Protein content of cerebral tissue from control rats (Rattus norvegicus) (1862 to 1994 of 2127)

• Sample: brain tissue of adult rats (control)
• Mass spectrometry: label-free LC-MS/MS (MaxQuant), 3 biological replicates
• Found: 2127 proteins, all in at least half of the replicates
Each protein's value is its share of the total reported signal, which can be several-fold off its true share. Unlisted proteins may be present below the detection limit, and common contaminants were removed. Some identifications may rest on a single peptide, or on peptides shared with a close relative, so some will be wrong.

{"rank": 1862, "symbol": "Nrxn1", "accession": "Q63372", "protein_name": "Neurexin-1", "amount (ppm)": 7.9, "found_in": "2/3"}
{"rank": 1863, "symbol": "Wdr26", "accession": "F1LTR1", "protein_name": "WD repeat-containing protein 26", "amount (ppm)": 7.8, "found_in": "3/3"}
{"rank": 1864, "symbol": "Cluh", "accession": "A0A0U1RRV5", "protein_name": "Clustered mitochondria protein homolog", "amount (ppm)": 7.8, "found_in": "3/3"}
{"rank": 1865, "symbol": "Ndufv3", "accession": "O54755", "protein_name": "MIPP65", "amount (ppm)": 7.7, "found_in": "2/3"}
{"rank": 1866, "symbol": "Crtc1", "accession": "Q157S1", "protein_name": "CREB-regulated transcription coactivator 1", "amount (ppm)": 7.7, "found_in": "3/3"}
{"rank": 1867, "symbol": "Exoc1", "accession": "A0A0G2K2V5", "protein_name": "Exocyst complex component 1", "amount (ppm)": 7.7, "found_in": "2/3"}
{"rank": 1868, "symbol": "Rrbp1", "accession": "F1M853", "protein_name": "Ribosome-binding protein 1", "amount (ppm)": 7.7, "found_in": "2/3"}
{"rank": 1869, "symbol": "Apmap", "accession": "Q7TP48", "protein_name": "Adipocyte plasma membrane-associated protein", "amount (ppm)": 7.7, "found_in": "2/3"}
{"rank": 1870, "symbol": "Sars2", "accession": "D3ZM09", "protein_name": "Serine--tRNA ligase, mitochondrial", "amount (ppm)": 7.7, "found_in": "2/3"}
{"rank": 1871, "symbol": "Ruvbl2", "accession": "Q4QQS4", "protein_name": "RuvB-like helicase", "amount (ppm)": 7.6, "found_in": "3/3"}
{"rank": 1872, "symbol": "Ttll12", "accession": "D4A1Q9", "protein_name": "Tubulin tyrosine ligase like 12", "amount (ppm)": 7.6, "found_in": "2/3"}
{"rank": 1873, "symbol": "Sdr39u1", "accession": "D3ZYY0", "protein_name": "Short chain dehydrogenase/reductase family 39U, member 1", "amount (ppm)": 7.6, "found_in": "3/3"}
{"rank": 1874, "symbol": "Rsu1", "accession": "D4A8F2", "protein_name": "Ras suppressor protein 1", "amount (ppm)": 7.5, "found_in": "2/3"}
{"rank": 1875, "symbol": "Q5U2T9", "accession": "Q5U2T9", "protein_name": "", "amount (ppm)": 7.5, "found_in": "3/3"}
{"rank": 1876, "symbol": "Ttc1", "accession": "Q66H09", "protein_name": "Tetratricopeptide repeat protein 1", "amount (ppm)": 7.5, "found_in": "3/3"}
{"rank": 1877, "symbol": "Fbxo7", "accession": "A0A0G2JXK7", "protein_name": "F-box only protein 7", "amount (ppm)": 7.5, "found_in": "3/3"}
{"rank": 1878, "symbol": "Dock3", "accession": "F1M4N6", "protein_name": "Dedicator of cyto-kinesis 3", "amount (ppm)": 7.5, "found_in": "3/3"}
{"rank": 1879, "symbol": "Tkfc", "accession": "Q4KLZ6", "protein_name": "Triokinase/FMN cyclase", "amount (ppm)": 7.5, "found_in": "3/3"}
{"rank": 1880, "symbol": "Wipf2", "accession": "D3ZUD3", "protein_name": "WAS/WASL interacting protein family, member 2", "amount (ppm)": 7.5, "found_in": "3/3"}
{"rank": 1881, "symbol": "Npc2", "accession": "Q8CHN5", "protein_name": "NPC intracellular cholesterol transporter 2", "amount (ppm)": 7.4, "found_in": "3/3"}
{"rank": 1882, "symbol": "Pdcd6", "accession": "G3V7W1", "protein_name": "Programmed cell death protein 6", "amount (ppm)": 7.4, "found_in": "2/3"}
{"rank": 1883, "symbol": "Stt3a", "accession": "B4F7C9", "protein_name": "Dolichyl-diphosphooligosaccharide--protein glycosyltransferase subunit STT3A", "amount (ppm)": 7.4, "found_in": "3/3"}
{"rank": 1884, "symbol": "Ubl4a", "accession": "B2GV38", "protein_name": "Ubiquitin-like protein 4A", "amount (ppm)": 7.4, "found_in": "2/3"}
{"rank": 1885, "symbol": "Mboat7", "accession": "G3V7N6", "protein_name": "Leukocyte receptor cluster member 4", "amount (ppm)": 7.4, "found_in": "2/3"}
{"rank": 1886, "symbol": "Aip", "accession": "Q5FWY5", "protein_name": "AH receptor-interacting protein", "amount (ppm)": 7.4, "found_in": "3/3"}
{"rank": 1887, "symbol": "Scg5", "accession": "G3V714", "protein_name": "Neuroendocrine protein 7B2", "amount (ppm)": 7.4, "found_in": "2/3"}
{"rank": 1888, "symbol": "Rab12", "accession": "P35284", "protein_name": "Ras-related protein Rab-12", "amount (ppm)": 7.4, "found_in": "3/3"}
{"rank": 1889, "symbol": "Stat3", "accession": "P52631", "protein_name": "Signal transducer and activator of transcription 3", "amount (ppm)": 7.4, "found_in": "2/3"}
{"rank": 1890, "symbol": "H4c2", "accession": "P62804", "protein_name": "Histone H4", "amount (ppm)": 7.3, "found_in": "2/3"}
{"rank": 1891, "symbol": "Rap1a", "accession": "P62836", "protein_name": "Ras-related protein Rap-1A", "amount (ppm)": 7.3, "found_in": "2/3"}
{"rank": 1892, "symbol": "Thtpa", "accession": "Q8CGV7", "protein_name": "Thiamine-triphosphatase", "amount (ppm)": 7.3, "found_in": "3/3"}
{"rank": 1893, "symbol": "Adam11", "accession": "D4A6U1", "protein_name": "ADAM metallopeptidase domain 11", "amount (ppm)": 7.3, "found_in": "3/3"}
{"rank": 1894, "symbol": "Prune2", "accession": "Q5BJR4", "protein_name": "Protein prune homolog 2", "amount (ppm)": 7.3, "found_in": "2/3"}
{"rank": 1895, "symbol": "Cbr3", "accession": "B2GV72", "protein_name": "Carbonyl reductase [NADPH] 3", "amount (ppm)": 7.3, "found_in": "3/3"}
{"rank": 1896, "symbol": "Cyb5r1", "accession": "G3V9S0", "protein_name": "NADH-cytochrome b5 reductase", "amount (ppm)": 7.3, "found_in": "2/3"}
{"rank": 1897, "symbol": "Slc17a6", "accession": "G3V851", "protein_name": "Solute carrier family 17 member 6", "amount (ppm)": 7.2, "found_in": "3/3"}
{"rank": 1898, "symbol": "Sqstm1", "accession": "O08623", "protein_name": "Sequestosome-1", "amount (ppm)": 7.2, "found_in": "3/3"}
{"rank": 1899, "symbol": "Dgkz", "accession": "A0A0G2K707", "protein_name": "Diacylglycerol kinase", "amount (ppm)": 7.2, "found_in": "2/3"}
{"rank": 1900, "symbol": "Coq9", "accession": "Q68FT1", "protein_name": "Ubiquinone biosynthesis protein COQ9, mitochondrial", "amount (ppm)": 7.2, "found_in": "3/3"}
{"rank": 1901, "symbol": "M6pr", "accession": "Q6AY20", "protein_name": "Cation-dependent mannose-6-phosphate receptor", "amount (ppm)": 7.2, "found_in": "2/3"}
{"rank": 1902, "symbol": "Ciapin1", "accession": "Q5XID1", "protein_name": "Anamorsin", "amount (ppm)": 7.2, "found_in": "3/3"}
{"rank": 1903, "symbol": "Trio", "accession": "F1M0Z1", "protein_name": "Triple functional domain protein", "amount (ppm)": 7.1, "found_in": "3/3"}
{"rank": 1904, "symbol": "Iscu", "accession": "B2RZ79", "protein_name": "Iron-sulfur cluster assembly enzyme ISCU", "amount (ppm)": 7.1, "found_in": "2/3"}
{"rank": 1905, "symbol": "Tpr", "accession": "F1MA98", "protein_name": "Nucleoprotein TPR", "amount (ppm)": 7.1, "found_in": "3/3"}
{"rank": 1906, "symbol": "Atxn2l", "accession": "B3DMA1", "protein_name": "Atxn2l protein", "amount (ppm)": 7.1, "found_in": "3/3"}
{"rank": 1907, "symbol": "Tmx4", "accession": "G3V912", "protein_name": "Thioredoxin-related transmembrane protein 4", "amount (ppm)": 7.1, "found_in": "3/3"}
{"rank": 1908, "symbol": "Pcp4", "accession": "P63055", "protein_name": "Calmodulin regulator protein PCP4", "amount (ppm)": 7, "found_in": "2/3"}
{"rank": 1909, "symbol": "Cc2d1a", "accession": "Q66HA5", "protein_name": "Coiled-coil and C2 domain-containing protein 1A", "amount (ppm)": 7, "found_in": "2/3"}
{"rank": 1910, "symbol": "Erc2", "accession": "Q8K3M6", "protein_name": "ERC protein 2", "amount (ppm)": 7, "found_in": "3/3"}
{"rank": 1911, "symbol": "Acsl1", "accession": "P18163", "protein_name": "Long-chain-fatty-acid--CoA ligase 1", "amount (ppm)": 7, "found_in": "2/3"}
{"rank": 1912, "symbol": "Fam120a", "accession": "D4AB03", "protein_name": "Family with sequence similarity 120 member A", "amount (ppm)": 7, "found_in": "3/3"}
{"rank": 1913, "symbol": "Bckdhb", "accession": "B0BNK6", "protein_name": "2-oxoisovalerate dehydrogenase subunit beta, mitochondrial", "amount (ppm)": 7, "found_in": "3/3"}
{"rank": 1914, "symbol": "Synj2bp", "accession": "Q9WVJ4", "protein_name": "Synaptojanin-2-binding protein", "amount (ppm)": 6.9, "found_in": "3/3"}
{"rank": 1915, "symbol": "Gmppa", "accession": "Q5XIC1", "protein_name": "Mannose-1-phosphate guanylyltransferase regulatory subunit alpha", "amount (ppm)": 6.9, "found_in": "3/3"}
{"rank": 1916, "symbol": "Elavl1", "accession": "B5DF91", "protein_name": "ELAV-like protein 1", "amount (ppm)": 6.9, "found_in": "3/3"}
{"rank": 1917, "symbol": "Q5U362", "accession": "Q5U362", "protein_name": "", "amount (ppm)": 6.9, "found_in": "2/3"}
{"rank": 1918, "symbol": "Fkbp8", "accession": "Q3B7U9", "protein_name": "Peptidyl-prolyl cis-trans isomerase FKBP8", "amount (ppm)": 6.8, "found_in": "3/3"}
{"rank": 1919, "symbol": "Ces1c", "accession": "P10959", "protein_name": "Carboxylesterase 1C", "amount (ppm)": 6.8, "found_in": "2/3"}
{"rank": 1920, "symbol": "Eif2a", "accession": "D3ZUV3", "protein_name": "Eukaryotic translation initiation factor 2A", "amount (ppm)": 6.8, "found_in": "3/3"}
{"rank": 1921, "symbol": "Dbt", "accession": "B2GV15", "protein_name": "Dihydrolipoamide acetyltransferase component of pyruvate dehydrogenase complex", "amount (ppm)": 6.8, "found_in": "2/3"}
{"rank": 1922, "symbol": "Eml4", "accession": "F1LT71", "protein_name": "Echinoderm microtubule-associated protein-like 4", "amount (ppm)": 6.8, "found_in": "3/3"}
{"rank": 1923, "symbol": "Nudcd2", "accession": "Q5M823", "protein_name": "NudC domain-containing protein 2", "amount (ppm)": 6.8, "found_in": "3/3"}
{"rank": 1924, "symbol": "Gclm", "accession": "Q2VC85", "protein_name": "Glutamate--cysteine ligase regulatory subunit", "amount (ppm)": 6.8, "found_in": "2/3"}
{"rank": 1925, "symbol": "F1M8A5", "accession": "F1M8A5", "protein_name": "", "amount (ppm)": 6.7, "found_in": "2/3"}
{"rank": 1926, "symbol": "Larp1", "accession": "F1M062", "protein_name": "La ribonucleoprotein 1, translational regulator", "amount (ppm)": 6.7, "found_in": "3/3"}
{"rank": 1927, "symbol": "Glg1", "accession": "G3V8G5", "protein_name": "Golgi apparatus protein 1", "amount (ppm)": 6.7, "found_in": "3/3"}
{"rank": 1928, "symbol": "Pir", "accession": "Q5M827", "protein_name": "Pirin", "amount (ppm)": 6.7, "found_in": "2/3"}
{"rank": 1929, "symbol": "Ube3a", "accession": "A0A0G2JTH7", "protein_name": "HECT-type E3 ubiquitin transferase", "amount (ppm)": 6.7, "found_in": "3/3"}
{"rank": 1930, "symbol": "Etl4", "accession": "M0R5H1", "protein_name": "Enhancer trap locus 4", "amount (ppm)": 6.6, "found_in": "3/3"}
{"rank": 1931, "symbol": "Gapvd1", "accession": "D4A022", "protein_name": "GTPase activating protein and VPS9 domains 1", "amount (ppm)": 6.6, "found_in": "2/3"}
{"rank": 1932, "symbol": "Sec61a2", "accession": "A0A0U1RRQ7", "protein_name": "SEC61 translocon subunit alpha 2", "amount (ppm)": 6.6, "found_in": "3/3"}
{"rank": 1933, "symbol": "Nol3", "accession": "G3V7Z3", "protein_name": "Nucleolar protein 3", "amount (ppm)": 6.5, "found_in": "2/3"}
{"rank": 1934, "symbol": "Fsd1l", "accession": "A0A0G2JZ60", "protein_name": "Fibronectin type III and SPRY domain containing 1-like", "amount (ppm)": 6.5, "found_in": "3/3"}
{"rank": 1935, "symbol": "Dnal1", "accession": "A0A096MJZ0", "protein_name": "Dynein axonemal light chain 1", "amount (ppm)": 6.5, "found_in": "2/3"}
{"rank": 1936, "symbol": "Apex1", "accession": "P43138", "protein_name": "DNA repair nuclease/redox regulator APEX1", "amount (ppm)": 6.4, "found_in": "2/3"}
{"rank": 1937, "symbol": "Dlgap3", "accession": "G3V7T8", "protein_name": "DLG associated protein 3", "amount (ppm)": 6.4, "found_in": "3/3"}
{"rank": 1938, "symbol": "Gigyf2", "accession": "A0A096MJI4", "protein_name": "GRB10 interacting GYF protein 2", "amount (ppm)": 6.4, "found_in": "2/3"}
{"rank": 1939, "symbol": "Pabpc4", "accession": "G3V9N0", "protein_name": "Polyadenylate-binding protein", "amount (ppm)": 6.4, "found_in": "2/3"}
{"rank": 1940, "symbol": "Nefh", "accession": "F1LRZ7", "protein_name": "Neurofilament heavy chain", "amount (ppm)": 6.4, "found_in": "2/3"}
{"rank": 1941, "symbol": "Mpp1", "accession": "Q6F6B2", "protein_name": "55 kDa erythrocyte membrane protein", "amount (ppm)": 6.3, "found_in": "2/3"}
{"rank": 1942, "symbol": "Bckdha", "accession": "P11960", "protein_name": "2-oxoisovalerate dehydrogenase subunit alpha, mitochondrial", "amount (ppm)": 6.3, "found_in": "2/3"}
{"rank": 1943, "symbol": "Endod1", "accession": "D3ZIP8", "protein_name": "Endonuclease domain containing 1", "amount (ppm)": 6.3, "found_in": "3/3"}
{"rank": 1944, "symbol": "Dnajc7", "accession": "G3V8B8", "protein_name": "DnaJ homolog subfamily C member 7", "amount (ppm)": 6.3, "found_in": "3/3"}
{"rank": 1945, "symbol": "Arhgap5", "accession": "A0A0G2K7N9", "protein_name": "Rho GTPase-activating protein 5", "amount (ppm)": 6.2, "found_in": "3/3"}
{"rank": 1946, "symbol": "Q6AYF8", "accession": "Q6AYF8", "protein_name": "", "amount (ppm)": 6.2, "found_in": "2/3"}
{"rank": 1947, "symbol": "Stxbp6", "accession": "D3ZCI5", "protein_name": "Syntaxin-binding protein 6", "amount (ppm)": 6.2, "found_in": "3/3"}
{"rank": 1948, "symbol": "Apip", "accession": "D3ZUI1", "protein_name": "Methylthioribulose-1-phosphate dehydratase", "amount (ppm)": 6.2, "found_in": "2/3"}
{"rank": 1949, "symbol": "Pank4", "accession": "G3V7T3", "protein_name": "4'-phosphopantetheine phosphatase", "amount (ppm)": 6.2, "found_in": "2/3"}
{"rank": 1950, "symbol": "Pgbd5", "accession": "D3ZSZ4", "protein_name": "PiggyBac transposable element derived 5", "amount (ppm)": 6.1, "found_in": "2/3"}
{"rank": 1951, "symbol": "Elmo2", "accession": "G3V982", "protein_name": "Engulfment and cell motility 2", "amount (ppm)": 6.1, "found_in": "3/3"}
{"rank": 1952, "symbol": "M0RDR2", "accession": "M0RDR2", "protein_name": "", "amount (ppm)": 6.1, "found_in": "2/3"}
{"rank": 1953, "symbol": "Hspa2", "accession": "P14659", "protein_name": "Heat shock-related 70 kDa protein 2", "amount (ppm)": 6.1, "found_in": "2/3"}
{"rank": 1954, "symbol": "Adam23", "accession": "D3ZT36", "protein_name": "ADAM metallopeptidase domain 23", "amount (ppm)": 6.1, "found_in": "2/3"}
{"rank": 1955, "symbol": "Synpo", "accession": "Q9Z327", "protein_name": "Synaptopodin", "amount (ppm)": 6.1, "found_in": "2/3"}
{"rank": 1956, "symbol": "Cp", "accession": "G3V7K3", "protein_name": "Ceruloplasmin", "amount (ppm)": 6, "found_in": "2/3"}
{"rank": 1957, "symbol": "Nomo1", "accession": "D3ZSA9", "protein_name": "Nodal modulator 1", "amount (ppm)": 6, "found_in": "3/3"}
{"rank": 1958, "symbol": "Mesd", "accession": "Q5U2R7", "protein_name": "LRP chaperone MESD", "amount (ppm)": 6, "found_in": "2/3"}
{"rank": 1959, "symbol": "Scn2a", "accession": "P04775", "protein_name": "Sodium channel protein type 2 subunit alpha", "amount (ppm)": 6, "found_in": "2/3"}
{"rank": 1960, "symbol": "D4ADD8", "accession": "D4ADD8", "protein_name": "", "amount (ppm)": 6, "found_in": "2/3"}
{"rank": 1961, "symbol": "Gmpr2", "accession": "A0A0G2JX25", "protein_name": "GMP reductase", "amount (ppm)": 5.9, "found_in": "2/3"}
{"rank": 1962, "symbol": "M0R635", "accession": "M0R635", "protein_name": "", "amount (ppm)": 5.9, "found_in": "3/3"}
{"rank": 1963, "symbol": "Ythdf3", "accession": "D3ZIY3", "protein_name": "YTH domain-containing family protein", "amount (ppm)": 5.9, "found_in": "2/3"}
{"rank": 1964, "symbol": "Mtmr12", "accession": "Q5FVM6", "protein_name": "Myotubularin-related protein 12", "amount (ppm)": 5.9, "found_in": "3/3"}
{"rank": 1965, "symbol": "Arpin", "accession": "D4A1B2", "protein_name": "Arpin", "amount (ppm)": 5.8, "found_in": "3/3"}
{"rank": 1966, "symbol": "Adcy5", "accession": "G3V9G1", "protein_name": "Adenylate cyclase type 5", "amount (ppm)": 5.8, "found_in": "2/3"}
{"rank": 1967, "symbol": "Arhgap32", "accession": "F1MAK3", "protein_name": "Rho GTPase activating protein 32", "amount (ppm)": 5.8, "found_in": "3/3"}
{"rank": 1968, "symbol": "Cpt2", "accession": "G3V7N5", "protein_name": "Carnitine O-palmitoyltransferase 2, mitochondrial", "amount (ppm)": 5.8, "found_in": "3/3"}
{"rank": 1969, "symbol": "Avl9", "accession": "D3ZVU6", "protein_name": "AVL9 cell migration associated", "amount (ppm)": 5.8, "found_in": "2/3"}
{"rank": 1970, "symbol": "Slc7a14", "accession": "A0A0G2K1G8", "protein_name": "Solute carrier family 7, member 14", "amount (ppm)": 5.8, "found_in": "2/3"}
{"rank": 1971, "symbol": "Lman2", "accession": "B0BNG3", "protein_name": "Lman2 protein", "amount (ppm)": 5.7, "found_in": "3/3"}
{"rank": 1972, "symbol": "Stat1", "accession": "Q9QXK0", "protein_name": "Signal transducer and activator of transcription", "amount (ppm)": 5.7, "found_in": "2/3"}
{"rank": 1973, "symbol": "Strn3", "accession": "E9PT82", "protein_name": "Striatin-3", "amount (ppm)": 5.7, "found_in": "2/3"}
{"rank": 1974, "symbol": "Cryzl1", "accession": "Q5XI39", "protein_name": "Crystallin zeta like 1", "amount (ppm)": 5.6, "found_in": "3/3"}
{"rank": 1975, "symbol": "G3V881", "accession": "G3V881", "protein_name": "", "amount (ppm)": 5.6, "found_in": "2/3"}
{"rank": 1976, "symbol": "Arfgef1", "accession": "D4A631", "protein_name": "Brefeldin A-inhibited guanine nucleotide-exchange protein 1", "amount (ppm)": 5.6, "found_in": "3/3"}
{"rank": 1977, "symbol": "Thumpd1", "accession": "Q5M943", "protein_name": "THUMP domain-containing protein 1", "amount (ppm)": 5.6, "found_in": "2/3"}
{"rank": 1978, "symbol": "B2GUX5", "accession": "B2GUX5", "protein_name": "", "amount (ppm)": 5.6, "found_in": "2/3"}
{"rank": 1979, "symbol": "Zyx", "accession": "D4A7U1", "protein_name": "Zyxin", "amount (ppm)": 5.6, "found_in": "3/3"}
{"rank": 1980, "symbol": "Oscp1", "accession": "A7VLG3", "protein_name": "Organic solute carrier protein 1", "amount (ppm)": 5.5, "found_in": "2/3"}
{"rank": 1981, "symbol": "Sez6l", "accession": "D4AD89", "protein_name": "Seizure 6-like protein", "amount (ppm)": 5.5, "found_in": "3/3"}
{"rank": 1982, "symbol": "Tmem35a", "accession": "Q6JAM9", "protein_name": "Novel acetylcholine receptor chaperone", "amount (ppm)": 5.4, "found_in": "2/3"}
{"rank": 1983, "symbol": "Rlbp1", "accession": "D3Z956", "protein_name": "Retinaldehyde-binding protein 1", "amount (ppm)": 5.4, "found_in": "3/3"}
{"rank": 1984, "symbol": "Fmr1", "accession": "Q80WE1", "protein_name": "Fragile X messenger ribonucleoprotein 1", "amount (ppm)": 5.4, "found_in": "3/3"}
{"rank": 1985, "symbol": "B2RZB5", "accession": "B2RZB5", "protein_name": "", "amount (ppm)": 5.4, "found_in": "2/3"}
{"rank": 1986, "symbol": "B0BMZ1", "accession": "B0BMZ1", "protein_name": "", "amount (ppm)": 5.3, "found_in": "2/3"}
{"rank": 1987, "symbol": "Kng2", "accession": "Q5PQU1", "protein_name": "Kininogen 1", "amount (ppm)": 5.2, "found_in": "2/3"}
{"rank": 1988, "symbol": "Ubxn4", "accession": "Q5HZY0", "protein_name": "UBX domain-containing protein 4", "amount (ppm)": 5.2, "found_in": "3/3"}
{"rank": 1989, "symbol": "Slc25a10", "accession": "O89035", "protein_name": "Mitochondrial dicarboxylate carrier", "amount (ppm)": 5.2, "found_in": "2/3"}
{"rank": 1990, "symbol": "Gabra1", "accession": "P62813", "protein_name": "Gamma-aminobutyric acid receptor subunit alpha-1", "amount (ppm)": 5.1, "found_in": "2/3"}
{"rank": 1991, "symbol": "Rilpl1", "accession": "A0A0G2K2U5", "protein_name": "RILP-like protein 1", "amount (ppm)": 5.1, "found_in": "3/3"}
{"rank": 1992, "symbol": "Edf1", "accession": "B0BNJ5", "protein_name": "Endothelial differentiation-related factor 1", "amount (ppm)": 5.1, "found_in": "2/3"}
{"rank": 1993, "symbol": "Pde4b", "accession": "F1M1T9", "protein_name": "Phosphodiesterase", "amount (ppm)": 5.1, "found_in": "3/3"}
{"rank": 1994, "symbol": "Prrc2a", "accession": "Q6MG48", "protein_name": "Protein PRRC2A", "amount (ppm)": 5.1, "found_in": "2/3"}